## nuo-4 (NADH dehydrogenase [ubiquinone] 1 alpha subcomplex subunit 10, mitochondrial) in Caenorhabditis elegans

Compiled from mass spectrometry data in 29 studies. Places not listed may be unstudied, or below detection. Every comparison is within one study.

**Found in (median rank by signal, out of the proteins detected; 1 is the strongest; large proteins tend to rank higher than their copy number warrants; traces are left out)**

- larva: no. 350 of 3300 (1 study)
- intestine: no. 280 of 2100 (1 study)
- whole animal: no. 430 of 4300 (5 studies, 360 to 790)
- whole organism: no. 500 of 4100 (6 studies, 320 to 720)
- dauer larva: no. 450 of 3100 (1 study)
- whole body: no. 590 of 4700 (7 studies, 280 to 1100)
- gonad: no. 440 of 2500 (1 study)
- young adult: no. 520 of 3000 (4 studies, 280 to 640)
- L4 larva: no. 430 of 1700 (1 study)
- adult worm: no. 590 of 2100 (1 study)
- germline: no. 470 of 720 (1 study)

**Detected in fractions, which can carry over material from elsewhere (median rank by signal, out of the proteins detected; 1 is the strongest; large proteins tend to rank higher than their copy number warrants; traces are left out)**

- whole animal, polysomes: no. 150 of 2900 (1 study)
- whole animal, insoluble fraction: no. 250 of 3900 (1 study)
- whole-animal lysate, insoluble fraction: no. 240 of 2700 (1 study)
- whole-animal lysate, soluble fraction: no. 630 of 4000 (1 study)

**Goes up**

- daf-2(e1370) vs wild type, both at day 15 of adulthood, in whole adult C. elegans worms: 1.5x (n=4)
- rpn-6 RNAi vs empty vector RNAi, in whole day 5 adult Caenorhabditis elegans worms: quantified only in rpn-6 RNAi (n=3)

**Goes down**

- added Sip1 vs no added chaperone, in soluble fraction of lysate from non-synchronized hsp-17 deletion Caenorhabditis elegans heated at 37 °C: 1.8x (n=4)
- day 5 vs day 1 of adulthood, wild type, in whole adult C. elegans worms: 1.8x (n=4)
- day 15 vs day 1 of adulthood, wild type, in whole adult C. elegans worms: 2.2x (n=4)

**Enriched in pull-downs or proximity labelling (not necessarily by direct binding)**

- anti-Lys48-linked polyubiquitin IP vs anti-FLAG control IP, in immunoprecipitates from wild-type Caenorhabditis elegans at day 5 of adulthood: quantified only in K48 polyUb IP (n=3)

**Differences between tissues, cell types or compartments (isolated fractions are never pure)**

- gonad vs intestine, single-worm tissue, in Caenorhabditis elegans: 2x lower (n=6)
- gonad vs intestine, tissue pooled from five worms, in Caenorhabditis elegans: 2.8x lower (n=4)
- gonad vs intestine, in Caenorhabditis elegans: 2.3x lower (n=3)